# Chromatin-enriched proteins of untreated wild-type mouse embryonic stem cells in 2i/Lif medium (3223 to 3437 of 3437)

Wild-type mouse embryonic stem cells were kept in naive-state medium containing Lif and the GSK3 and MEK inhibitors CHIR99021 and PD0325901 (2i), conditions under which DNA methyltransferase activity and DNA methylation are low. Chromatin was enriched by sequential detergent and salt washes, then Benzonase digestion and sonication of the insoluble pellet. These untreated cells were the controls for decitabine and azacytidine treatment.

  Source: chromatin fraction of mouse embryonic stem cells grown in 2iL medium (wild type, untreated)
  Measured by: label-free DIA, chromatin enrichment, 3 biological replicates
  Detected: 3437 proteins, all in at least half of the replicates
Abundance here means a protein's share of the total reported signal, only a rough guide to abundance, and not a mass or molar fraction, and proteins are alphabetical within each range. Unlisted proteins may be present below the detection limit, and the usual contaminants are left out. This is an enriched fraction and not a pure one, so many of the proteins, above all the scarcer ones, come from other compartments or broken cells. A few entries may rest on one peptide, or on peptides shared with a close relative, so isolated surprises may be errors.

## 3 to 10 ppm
  Alanine--tRNA ligase, mitochondrial (Aars2)
  Activator of 90 kDa heat shock protein ATPase homolog 2 (Ahsa2)
  Ferroptosis suppressor protein 1 (Aifm2)
  AFG2-interacting ribosome maturation factor (Airim)
  Centrosome-associated protein ALMS1 (Alms1)
  Angiomotin-like protein 2 (Amotl2)
  Serine/threonine-protein phosphatase 6 regulatory ankyrin repeat subunit B (Ankrd44)
  tRNA endonuclease ANKZF1 (Ankzf1)
  AP-1 complex subunit mu-1 (Ap1m1)
  DNA-(apurinic or apyrimidinic site) endonuclease 2 (Apex2)
  Rho guanine nucleotide exchange factor 17 (Arhgef17)
  ADP-ribosylation factor-like protein 6-interacting protein 4 (Arl6ip4)
  V-type proton ATPase catalytic subunit A (Atp6v1a)
  Serine/threonine-protein kinase ATR (Atr)
  BRCA2 and CDKN1A-interacting protein (Bccip)
  Biliverdin reductase A (Blvra)
  C2 domain-containing protein 3 (C2cd3)
  Protein CASC3 (Casc3)
  Carbonyl reductase [NADPH] 3 (Cbr3)
  PAT complex subunit CCDC47 (Ccdc47)
  Cyclin-T2 (Ccnt2)
  Centrosomal protein of 85 kDa (Cep85)
  Charged multivesicular body protein 3 (Chmp3)
  CCR4-NOT transcription complex subunit 8 (Cnot8)
  Cystathionine gamma-lyase (Cth)
  2,4-dienoyl-CoA reductase [(3E)-enoyl-CoA-producing], mitochondrial (Decr1)
  DENN domain-containing protein 2A (Dennd2a)
  7-dehydrocholesterol reductase (Dhcr7)
  Endoribonuclease Dicer (Dicer1)
  Doublesex- and mab-3-related transcription factor 1 (Dmrt1)
  Dipeptidyl peptidase 3 (Dpp3)
  tRNA-dihydrouridine(47) synthase [NAD(P)(+)]-like (Dus3l)
  Eukaryotic translation initiation factor 1 (Eif1/Eif1b)
  Cytosolic endo-beta-N-acetylglucosaminidase (Engase)
  Extraembryonic, spermatogenesis, homeobox 1 (Esx1)
  Exocyst complex component 1 (Exoc1)
  Exocyst complex component 2 (Exoc2)
  Protein FAM50A (Fam50a)
  Protein FAM83D (Fam83d)
  Family with sequence similarity 98, member C (Fam98c)
  Squalene synthase (Fdft1)
  FERM domain-containing protein 4A (Frmd4a)
  FERM domain-containing protein 8 (Frmd8)
  DNA replication complex GINS protein PSF1 (Gins1)
  Glycerol kinase (Gk)
  Zinc finger protein GLIS3 (Glis3)
  Guanine nucleotide-binding protein G(i) subunit alpha-3 (Gnai3)
  Guanine nucleotide-binding protein G(s) subunit alpha isoforms short (Gnas)
  Glucosamine 6-phosphate N-acetyltransferase (Gnpnat1)
  Golgin subfamily A member 2 (Golga2)
  Vesicle transport protein GOT1B (Golt1b)
  HBS1-like protein (Hbs1l)
  Inositol monophosphatase 1 (Impa1)
  KICSTOR complex protein ITFG2 (Itfg2)
  Protein moonraker (Kiaa0753)
  Endoribonuclease LACTB2 (Lactb2)
  Serine/threonine-protein kinase LMTK2 (Lmtk2)
  MAP7 domain-containing protein 1 (Map7d1)
  NAD-dependent malic enzyme, mitochondrial (Me2)
  Protein MMS22-like (Mms22l)
  MAGUK p55 subfamily member 7 (Mpp7)
  Large ribosomal subunit protein uL11m (Mrpl11)
  Large ribosomal subunit protein uL16m (Mrpl16)
  Large ribosomal subunit protein uL23m (Mrpl23)
  Large ribosomal subunit protein bL34m (Mrpl34)
  Mitochondrial amidoxime reducing component 2 (Mtarc2)
  Microtubule cross-linking factor 1 (Mtcl1)
  Major vault protein (Mvp)
  N-alpha-acetyltransferase 30 (Naa30)
  F-box only protein 50 (Nccrp1)
  Serine/threonine-protein kinase Nek2 (Nek2)
  H/ACA ribonucleoprotein complex subunit 3 (Nop10)
  Nardilysin (Nrdc)
  Deubiquitinase OTUD6B (Otud6b)
  Presenilin-associated rhomboid-like protein, mitochondrial (Parl)
  Protein mono-ADP-ribosyltransferase PARP12 (Parp12)
  Propionyl-CoA carboxylase alpha chain, mitochondrial (Pcca)
  Programmed cell death protein 10 (Pdcd10)
  Programmed cell death protein 2-like (Pdcd2l)
  Retrotransposon-derived protein PEG10 (Peg10)
  GPI-anchor transamidase component PIGS (Pigs)
  PIH1 domain-containing protein 1 (Pih1d1)
  Phosphatidylserine decarboxylase proenzyme, mitochondrial (Pisd)
  Inositol hexakisphosphate and diphosphoinositol-pentakisphosphate kinase 2 (Ppip5k2)
  Serine/threonine-protein phosphatase 2A 56 kDa regulatory subunit alpha isoform (Ppp2r5a)
  Pentatricopeptide repeat-containing protein 1, mitochondrial (Ptcd1)
  Inactive tyrosine-protein kinase 7 (Ptk7)
  Dihydropteridine reductase (Qdpr)
  Ras-related protein Rab-7L1 (Rab29)
  Ras-related protein Rab-2A (Rab2a/Rab2b)
  Retinol dehydrogenase 11 (Rdh11)
  Retinol dehydrogenase 13 (Rdh13)
  Arginine-glutamic acid dipeptide repeats protein (Rere)
  RNA exonuclease 1 homolog (Rexo1)
  mRNA-capping enzyme (Rngtt)
  Ribonucleoside-diphosphate reductase subunit M2 (Rrm2)
  RNA polymerase I-specific transcription initiation factor RRN3 (Rrn3)
  Serine/Arginine-related protein 53 (Rsrc1)
  Deoxynucleoside triphosphate triphosphohydrolase SAMHD1 (Samhd1)
  Protein transport protein Sec23A (Sec23a)
  Sideroflexin-1 (Sfxn1)
  Homeobox protein SIX5 (Six5)
  Superkiller complex protein 3 (Skic3)
  Zinc transporter 7 (Slc30a7)
  Solute carrier family 38, member 3 (Slc38a3)
  Amino acid transporter heavy chain SLC3A2 (Slc3a2)
  Spastin (Spast)
  SPATS2-like protein (Spats2l)
  Signal recognition particle 19 kDa protein (Srp19)
  Signal recognition particle subunit SRP54 (Srp54)
  RNA polymerase II subunit A C-terminal domain phosphatase SSU72 (Ssu72)
  Signal transducer and activator of transcription 1 (Stat1)
  TATA box-binding protein-associated factor RNA polymerase I subunit C (Taf1c)
  Transaldolase (Taldo1)
  General receptor for phosphoinositides 1-associated scaffold protein (Tamalin)
  tRNA (guanosine(18)-2'-O)-methyltransferase TARBP1 (Tarbp1)
  Transketolase-like protein 1 (Tktl1)
  Calcium load-activated calcium channel (Tmco1)
  Transmembrane protein 161A (Tmem161a)
  Putative divalent cation/proton antiporter TMEM165 (Tmem165)
  Mitochondrial import receptor subunit TOM34 (Tomm34)
  Ubiquitin-conjugating enzyme E2 K (Ube2k)
  Ubiquitin carboxyl-terminal hydrolase 47 (Usp47)
  Utrophin (Utrn)
  Vacuolar protein sorting-associated protein 11 homolog (Vps11)
  Zinc finger and BTB domain containing 37 (Zbtb37)
  Zinc finger protein 433 (Zfp433)
  Zinc finger protein 60 (Zfp60)
  Zinc finger protein 715 (Zfp715)
  Zinc finger protein 977 (Zfp977)
  Zinc finger protein 821 (Znf821)

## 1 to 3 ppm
  Aldehyde dehydrogenase family 3 member A2 (Aldh3a2)
  Serine/threonine-protein kinase A-Raf (Araf)
  Brefeldin A-inhibited guanine nucleotide-exchange protein 2 (Arfgef2)
  Cyclic AMP-dependent transcription factor ATF-6 alpha (Atf6)
  Cyclin-C (Ccnc)
  Serine/threonine-protein kinase Chk2 (Chek2)
  Conserved oligomeric Golgi complex subunit 8 (Cog8)
  COMM domain-containing protein 3 (Commd3)
  Carnitine O-palmitoyltransferase 2, mitochondrial (Cpt2)
  Drebrin (Dbn1)
  Dynactin subunit 2 (Dctn2)
  DET1- and DDB1-associated protein 1 (Dda1)
  Protein diaphanous homolog 3 (Diaph3)
  Dimethylglycine dehydrogenase, mitochondrial (Dmgdh)
  2-(3-amino-3-carboxypropyl)histidine synthase subunit 2 (Dph2)
  Cytoplasmic dynein 1 light intermediate chain 2 (Dync1li2)
  Histone acetyltransferase p300 (Ep300)
  Ephrin type-A receptor 2 (Epha2)
  Endoplasmic reticulum-Golgi intermediate compartment protein 1 (Ergic1)
  FERM, ARHGEF and pleckstrin domain-containing protein 1 (Farp1)
  F-box/LRR-repeat protein 6 (Fbxl6)
  GAS2-like protein 1 (Gas2l1)
  Golgi to ER traffic protein 4 homolog (Get4)
  Glutamine--fructose-6-phosphate aminotransferase [isomerizing] 1 (Gfpt1)
  Protein HGH1 homolog (Hgh1)
  Non-histone chromosomal protein HMG-17 (Hmgn2)
  Neuron-specific calcium-binding protein hippocalcin (Hpca/Ncald)
  Scaffold protein ILK (Ilk)
  Inositol 1,4,5-trisphosphate-gated calcium channel ITPR1 (Itpr1)
  Bifunctional arginine demethylase and lysyl-hydroxylase JMJD6 (Jmjd6)
  Kinesin light chain 1 (Klc1)
  Leucine-rich repeat protein 1 (Lrr1)
  Leukotriene A-4 hydrolase (Lta4h)
  Microtubule-associated serine/threonine-protein kinase 4 (Mast4)
  Midkine (Mdk)
  Enoyl-[acyl-carrier-protein] reductase, mitochondrial (Mecr)
  E3 ubiquitin-protein ligase MIB2 (Mib2)
  Myeloid/lymphoid or mixed-lineage leukemia; translocated to, 6 (Mllt6)
  Small ribosomal subunit protein bS21m (Mrps21)
  Major urinary protein 19 (Mup19)
  Unconventional myosin-IXa (Myo9a)
  NAD kinase 2, mitochondrial (Nadk2)
  N-acetyl-D-glucosamine kinase (Nagk)
  Gamma-soluble NSF attachment protein (Napg)
  Neurochondrin (Ncdn)
  Nuclear receptor coactivator 1 (Ncoa1)
  Serine/threonine-protein kinase Nek1 (Nek1)
  Neuroepithelial cell-transforming gene 1 protein (Net1)
  Nuclear factor interleukin-3-regulated protein (Nfil3)
  NFU1 iron-sulfur cluster scaffold homolog, mitochondrial (Nfu1)
  Kinetochore protein Nuf2 (Nuf2)
  Protein O-GlcNAcase (Oga)
  Poly(A) polymerase alpha (Papola)
  Programmed cell death protein 6 (Pdcd6)
  Paternally-expressed gene 3 protein (Peg3)
  Pentatricopeptide repeat-containing protein 2, mitochondrial (Ptcd2)
  DNA repair protein RAD51 homolog 2 (Rad51b)
  Ran-binding protein 17 (Ranbp17)
  Retinoblastoma-like protein 1 (Rbl1)
  RNA-binding motif protein, Y chromosome (Rbmy/Rbmyf9)
  Receptor expression-enhancing protein 4 (Reep4)
  Receptor-interacting serine/threonine-protein kinase 1 (Ripk1)
  Ras-related protein R-Ras2 (Rras2)
  Lysine-specific demethylase 9 (Rsbn1)
  Sec1 family domain-containing protein 1 (Scfd1)
  SH3 domain-binding glutamic acid-rich-like protein 2 (Sh3bgrl2)
  Solute carrier family 35 member F6 (Slc35f6)
  Nonsense-mediated mRNA decay factor SMG5 (Smg5)
  Telomerase-binding protein EST1A (Smg6)
  Vacuolar-sorting protein SNF8 (Snf8)
  Signal peptidase complex subunit 2 (Spcs2)
  TBC1 domain family member 10A (Tbc1d10a)
  Inactive serine/threonine-protein kinase TEX14 (Tex14)
  Thrombospondin-1 (Thbs1)
  Transmembrane protein 192 (Tmem192)
  Ubiquitin recognition factor in ER-associated degradation protein 1 (Ufd1)
  Histone demethylase UTY (Uty)
  Vasodilator-stimulated phosphoprotein (Vasp)
  WASH complex subunit 4 (Washc4)
  WW domain-binding protein 4 (Wbp4)
  WD repeat-containing protein 11 (Wdr11)
  GATOR2 complex protein WDR59 (Wdr59)
  Zinc finger protein 1004 (Zfp1004)
  Zinc finger Y-chromosomal protein 1 (Zfy1/Zfy2)